Epiphycan (EPYC), Homo sapiens

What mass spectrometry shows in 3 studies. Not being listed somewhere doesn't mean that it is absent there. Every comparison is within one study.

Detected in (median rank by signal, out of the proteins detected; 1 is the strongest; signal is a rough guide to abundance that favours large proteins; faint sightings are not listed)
inner annulus fibrosus	no. 530 of 970 (1 study)
outer annulus fibrosus	no. 1000 of 1500 (1 study)
midbrain organoids	no. 2600 of 6300 (1 study)
cerebral organoids	no. 3900 of 7800 (1 study)